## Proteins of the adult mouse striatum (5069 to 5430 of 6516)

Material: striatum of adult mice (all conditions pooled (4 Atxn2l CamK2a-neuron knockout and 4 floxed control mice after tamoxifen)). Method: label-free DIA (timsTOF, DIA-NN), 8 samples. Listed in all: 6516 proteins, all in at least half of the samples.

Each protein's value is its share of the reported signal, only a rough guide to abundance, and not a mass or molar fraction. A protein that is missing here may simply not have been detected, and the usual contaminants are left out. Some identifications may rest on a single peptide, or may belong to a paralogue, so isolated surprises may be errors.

TCEAL1: 8 ppm, detected in 6 of 8; MIEF1: 8 ppm; GJB1: 8 ppm, detected in 5 of 8; DPY19L1: 8 ppm, detected in 6 of 8; TNKS: 8 ppm; FNDC3A: 8 ppm; MAPKAPK2: 8 ppm; CANT1: 8 ppm, detected in 7 of 8; NTNG2: 8 ppm; KDM1A: 8 ppm; MTF1: 8 ppm, detected in 6 of 8; ITPR2: 8 ppm; RXRB: 7.9 ppm; GPC3: 7.9 ppm, detected in 6 of 8; MRPS28: 7.9 ppm; LMCD1: 7.9 ppm, detected in 7 of 8; TBR1: 7.9 ppm, detected in 7 of 8; TBL3: 7.9 ppm, detected in 7 of 8; BABAM1: 7.9 ppm, detected in 7 of 8; LSS: 7.9 ppm, detected in 7 of 8.
SOWAHC: 7.9 ppm, detected in 7 of 8; MED15: 7.9 ppm; SIRT5: 7.9 ppm; NOS3: 7.9 ppm, detected in 4 of 8; PNKD: 7.9 ppm; NKAIN1: 7.9 ppm, detected in 6 of 8; USP25: 7.9 ppm; PTGES2: 7.9 ppm; DHX36: 7.9 ppm; CNN1: 7.9 ppm, detected in 6 of 8; KCNT2: 7.8 ppm; CFI: 7.8 ppm, detected in 7 of 8; DCAF6: 7.8 ppm, detected in 6 of 8; PIK3CB: 7.8 ppm; NPTX2: 7.8 ppm; NFIC: 7.8 ppm, detected in 6 of 8; PDZD11: 7.8 ppm; CXXC1: 7.8 ppm, detected in 7 of 8; SIX3: 7.8 ppm, detected in 7 of 8; SLITRK5: 7.8 ppm.
SSR3: 7.8 ppm; MED30: 7.7 ppm; RBM27: 7.7 ppm; CTU2: 7.7 ppm, detected in 7 of 8; JPH1: 7.7 ppm, detected in 7 of 8; CPSF4: 7.7 ppm; HDAC3: 7.7 ppm; KCNJ6: 7.7 ppm, detected in 7 of 8; GRIP2: 7.7 ppm; RNPEPL1: 7.7 ppm, detected in 4 of 8; MSH2: 7.7 ppm; STX2: 7.7 ppm, detected in 5 of 8; TRAPPC13: 7.7 ppm; MRPL24: 7.7 ppm, detected in 4 of 8; IFT52: 7.7 ppm; SLC9A5: 7.7 ppm, detected in 6 of 8; CLMP: 7.7 ppm; NUP50: 7.7 ppm, detected in 7 of 8; NELFCD: 7.7 ppm; LRRTM3: 7.7 ppm.
LMLN: 7.6 ppm; FBXL3: 7.6 ppm; EML6: 7.6 ppm; WDTC1: 7.6 ppm; FGFR3: 7.6 ppm; CELSR2: 7.6 ppm; STK10: 7.6 ppm; EPHB6: 7.6 ppm, detected in 7 of 8; TRIM24: 7.6 ppm; DHX57: 7.6 ppm, detected in 7 of 8; IGSF3: 7.6 ppm, detected in 7 of 8; PARG: 7.6 ppm; CCDC115 (Vacuolar ATPase assembly protein VMA22) from Rhinopithecus bieti: 7.6 ppm, detected in 6 of 8; MMS19: 7.6 ppm; WNK3: 7.6 ppm; CASTOR2: 7.5 ppm; SYT9: 7.5 ppm; FAXC: 7.5 ppm; IFT172: 7.5 ppm; ZNF143: 7.5 ppm, detected in 5 of 8.
UBE2Q2: 7.5 ppm; TK2: 7.5 ppm; PJA1: 7.5 ppm; MYO5B: 7.5 ppm, detected in 7 of 8; ICA1L: 7.5 ppm, detected in 6 of 8; TYRO3: 7.5 ppm; CIC: 7.5 ppm; TBC1D9: 7.5 ppm; ULK2: 7.5 ppm; SORBS3: 7.5 ppm; SEMA4D: 7.5 ppm, detected in 5 of 8; DNMT1: 7.5 ppm; PHAX: 7.5 ppm; ARL4C: 7.5 ppm; KIF13A: 7.4 ppm; DAB2: 7.4 ppm; SLC25A10: 7.4 ppm; NCOR1: 7.4 ppm; MAPK14: 7.4 ppm; PTBP3: 7.4 ppm.
UNC80: 7.4 ppm; BMPR1A: 7.4 ppm, detected in 6 of 8; CDK5R1: 7.4 ppm; C12orf29: 7.4 ppm, detected in 7 of 8; SLC25A15: 7.4 ppm; CRACD: 7.4 ppm; NR2C2: 7.4 ppm, detected in 7 of 8; ST8SIA3: 7.4 ppm; PXK: 7.4 ppm; KBTBD7: 7.4 ppm; DHRS7: 7.4 ppm, detected in 7 of 8; NELFE: 7.4 ppm, detected in 7 of 8; UQCR10: 7.4 ppm, detected in 6 of 8; ZNF24: 7.3 ppm; DPYD: 7.3 ppm, detected in 5 of 8; FGF2: 7.3 ppm; DYRK1B: 7.3 ppm; FAM114A1 (Protein NOXP20) from Pipra filicauda: 7.3 ppm; ARHGEF10L: 7.3 ppm; INTS9: 7.3 ppm.
DHTKD1: 7.3 ppm; PABPC5: 7.3 ppm, detected in 7 of 8; EPHX2: 7.3 ppm, detected in 6 of 8; ANO6: 7.3 ppm; ZNF644: 7.3 ppm, detected in 7 of 8; RRAS: 7.2 ppm, detected in 7 of 8; XKR4: 7.2 ppm, detected in 7 of 8; SHPK: 7.2 ppm, detected in 6 of 8; INTS7: 7.2 ppm; PSME4: 7.2 ppm, detected in 7 of 8; KCNH2: 7.2 ppm; SMG8: 7.2 ppm; GPR162: 7.2 ppm; CCSER2: 7.2 ppm, detected in 7 of 8; RAVER1: 7.2 ppm; RRM1: 7.2 ppm; PTPRT: 7.2 ppm; CWC22: 7.2 ppm; SLC35F3: 7.2 ppm, detected in 4 of 8; VSTM2A: 7.2 ppm.
TBC1D19: 7.2 ppm; YOD1: 7.2 ppm; MARS2: 7.2 ppm; DGCR8: 7.2 ppm; SSBP3: 7.2 ppm; EXTL3: 7.2 ppm; CNIH1: 7.2 ppm, detected in 7 of 8; KCNK2: 7.1 ppm; SPEG: 7.1 ppm; RNASE4: 7.1 ppm; FHIP2A: 7.1 ppm; FMO1: 7.1 ppm, detected in 6 of 8; BACE1: 7.1 ppm; TMEM68: 7.1 ppm, detected in 7 of 8; COG1: 7.1 ppm; DESI2: 7.1 ppm, detected in 7 of 8; NCOR2: 7.1 ppm; AXIN1: 7.1 ppm, detected in 7 of 8; MRPS14: 7.1 ppm, detected in 6 of 8; MRPS24: 7.1 ppm.
COL6A3: 7.1 ppm, detected in 5 of 8; LUM: 7.1 ppm, detected in 7 of 8; BLOC1S2: 7.1 ppm, detected in 7 of 8; USP33: 7 ppm; CHRM2: 7 ppm, detected in 7 of 8; BMAL1: 7 ppm; ACAP3: 7 ppm; GTF3C2: 7 ppm; ENTPD5: 7 ppm, detected in 7 of 8; MEN1: 7 ppm; SNX29: 7 ppm; MKRN2: 7 ppm, detected in 7 of 8; XPOT: 7 ppm; VKORC1L1: 7 ppm; SPAG1: 7 ppm; DPP8: 7 ppm, detected in 6 of 8; LTN1: 7 ppm; METTL14: 7 ppm; MB: 6.9 ppm; MLLT6: 6.9 ppm, detected in 7 of 8.
CD99L2: 6.9 ppm, detected in 6 of 8; RPGR: 6.9 ppm; ARID4B: 6.9 ppm, detected in 7 of 8; PHF10: 6.9 ppm, detected in 7 of 8; GOLGA4: 6.9 ppm; GIGYF1: 6.9 ppm, detected in 6 of 8; POGZ: 6.9 ppm; EIF2A: 6.9 ppm, detected in 7 of 8; EIF1AX: 6.9 ppm, detected in 7 of 8; MAST3: 6.9 ppm; NT5DC2: 6.9 ppm, detected in 4 of 8; PPP1R11: 6.9 ppm; TCF4: 6.9 ppm; NFYC: 6.9 ppm; SORCS1: 6.9 ppm; DPH6: 6.9 ppm, detected in 7 of 8; JMJD6: 6.8 ppm; CACUL1: 6.8 ppm; SETD2: 6.8 ppm, detected in 6 of 8; PRKCQ: 6.8 ppm.
C1QBP: 6.8 ppm; CEP290: 6.8 ppm, detected in 5 of 8; ADAL: 6.8 ppm, detected in 4 of 8; BMS1: 6.8 ppm; TMEM33: 6.8 ppm, detected in 7 of 8; GRAMD1A: 6.8 ppm, detected in 7 of 8; CDC123: 6.8 ppm; JAK2: 6.8 ppm; NEMF: 6.8 ppm, detected in 4 of 8; FOXP1: 6.8 ppm; PCNX3: 6.8 ppm; CDK13: 6.8 ppm; FXYD7: 6.8 ppm, detected in 7 of 8; CNTN5: 6.8 ppm; PCNX1: 6.8 ppm; NFIA: 6.8 ppm, detected in 5 of 8; POLR1D: 6.8 ppm, detected in 7 of 8; CBLL1: 6.7 ppm; SLC30A1: 6.7 ppm; PHF2: 6.7 ppm.
MCC: 6.7 ppm, detected in 7 of 8; SP3: 6.7 ppm, detected in 6 of 8; GOLPH3L: 6.7 ppm; DOCK2: 6.7 ppm; YIPF3: 6.7 ppm, detected in 7 of 8; KEAP1: 6.7 ppm; SPG21: 6.7 ppm, detected in 7 of 8; TLE3: 6.7 ppm; SLC25A29: 6.7 ppm; CPSF1: 6.7 ppm; DUSP23: 6.7 ppm; LRRC8B: 6.7 ppm; MARCHF6: 6.7 ppm; XRCC6: 6.7 ppm, detected in 7 of 8; ABRACL: 6.7 ppm; TTLL1: 6.6 ppm, detected in 7 of 8; FER: 6.6 ppm; COCH: 6.6 ppm; ATP23: 6.6 ppm, detected in 6 of 8; EEIG1: 6.6 ppm.
ATP9B: 6.6 ppm, detected in 7 of 8; ATP11B: 6.6 ppm; GLA: 6.6 ppm, detected in 7 of 8; DDX47: 6.6 ppm; FOXJ3: 6.6 ppm; RIN1: 6.6 ppm, detected in 5 of 8; CREBBP: 6.6 ppm; RDH11: 6.6 ppm, detected in 5 of 8; RELA: 6.6 ppm; SYTL2: 6.6 ppm; DCAF1: 6.6 ppm; DMAC2L: 6.5 ppm, detected in 6 of 8; FGFR2: 6.5 ppm, detected in 4 of 8; NEURL4: 6.5 ppm; MKRN1: 6.5 ppm, detected in 5 of 8; UBA52: 6.5 ppm; SNRNP27: 6.5 ppm; DCDC2: 6.5 ppm, detected in 6 of 8; CACNA1G: 6.5 ppm, detected in 6 of 8; CDIP1: 6.5 ppm, detected in 7 of 8.
POLR2D: 6.5 ppm; EFNA3: 6.5 ppm, detected in 7 of 8; CHRM3: 6.5 ppm, detected in 6 of 8; MED22: 6.5 ppm; ALKBH3: 6.5 ppm; PDE4DIP: 6.5 ppm; SLC6A7: 6.5 ppm; GALNT2: 6.5 ppm; HECA: 6.5 ppm; PEG3: 6.5 ppm, detected in 7 of 8; PPP1R3F: 6.5 ppm; ZHX3: 6.5 ppm, detected in 7 of 8; IFNGR1: 6.5 ppm, detected in 7 of 8; RNF31: 6.5 ppm; ABCG1: 6.5 ppm; BCHE: 6.4 ppm, detected in 5 of 8; COG2: 6.4 ppm; NXPH3: 6.4 ppm; CRLF3: 6.4 ppm; GCA: 6.4 ppm.
LRRC75A: 6.4 ppm; SNRPA: 6.4 ppm; TBC1D8B: 6.4 ppm, detected in 7 of 8; POFUT1: 6.4 ppm; TXLNG: 6.4 ppm; ATG9A: 6.4 ppm; RBM15: 6.4 ppm; DPF1: 6.4 ppm, detected in 6 of 8; PDLIM4: 6.4 ppm; MORF4L1: 6.4 ppm; DHRS13: 6.4 ppm, detected in 6 of 8; DIS3: 6.4 ppm; SNX13: 6.4 ppm, detected in 5 of 8; NEK1: 6.4 ppm; TTC4: 6.4 ppm, detected in 7 of 8; DIPK2A: 6.4 ppm; SPRED3: 6.4 ppm, detected in 7 of 8; TTC26: 6.4 ppm, detected in 5 of 8; BBOX1: 6.4 ppm, detected in 7 of 8; NECTIN3: 6.4 ppm.
PLEKHF2: 6.3 ppm; GAB2: 6.3 ppm; CSMD2: 6.3 ppm; BEND6: 6.3 ppm; YPEL5: 6.3 ppm, detected in 7 of 8; SNX33: 6.3 ppm; EXOSC8: 6.3 ppm; PPP1R37: 6.3 ppm; ZC3H12B: 6.3 ppm; PRAG1: 6.3 ppm, detected in 7 of 8; NFIX: 6.3 ppm; TULP4: 6.3 ppm; DIMT1: 6.3 ppm, detected in 7 of 8; ARSB: 6.3 ppm, detected in 5 of 8; DGKQ: 6.3 ppm, detected in 6 of 8; CETN3: 6.3 ppm; RASD2: 6.3 ppm, detected in 4 of 8; IFT140: 6.3 ppm, detected in 7 of 8; RADIL: 6.3 ppm; GPATCH8: 6.3 ppm.
CLASRP: 6.2 ppm, detected in 6 of 8; FKBP10: 6.2 ppm; CLVS2: 6.2 ppm; ABCD2: 6.2 ppm; ARNT2: 6.2 ppm; GOLGA7B: 6.2 ppm, detected in 6 of 8; SLC17A8: 6.2 ppm, detected in 7 of 8; FKBP9: 6.2 ppm; BRD8: 6.2 ppm; UXS1: 6.2 ppm; GSKIP: 6.2 ppm, detected in 7 of 8; DTYMK: 6.2 ppm, detected in 7 of 8; ISLR2: 6.2 ppm, detected in 5 of 8; ABCD1: 6.2 ppm; SLC25A35: 6.2 ppm, detected in 7 of 8; MORC2: 6.2 ppm; FAT3: 6.2 ppm; JCAD: 6.2 ppm; ANKRD52: 6.2 ppm; POGLUT3: 6.1 ppm.
CRHBP: 6.1 ppm, detected in 6 of 8; PDLIM7: 6.1 ppm; POLR3F: 6.1 ppm; CC2D2A: 6.1 ppm, detected in 6 of 8; COMMD5: 6.1 ppm; MRTFA: 6.1 ppm, detected in 6 of 8; CCDC85B: 6.1 ppm, detected in 6 of 8; KCTD1: 6.1 ppm; PPT2: 6.1 ppm, detected in 5 of 8; RTN4RL2: 6.1 ppm; TUBG1: 6.1 ppm, detected in 7 of 8; ENTPD2: 6.1 ppm, detected in 7 of 8; CLIP4: 6.1 ppm; XKR6: 6.1 ppm; CLPTM1L: 6.1 ppm; TADA3: 6.1 ppm, detected in 7 of 8; UTP18: 6.1 ppm, detected in 7 of 8; PTP4A2: 6.1 ppm; CXCL12: 6.1 ppm; TBC1D23: 6.1 ppm.
PNPLA2: 6.1 ppm, detected in 7 of 8; PAK6: 6 ppm.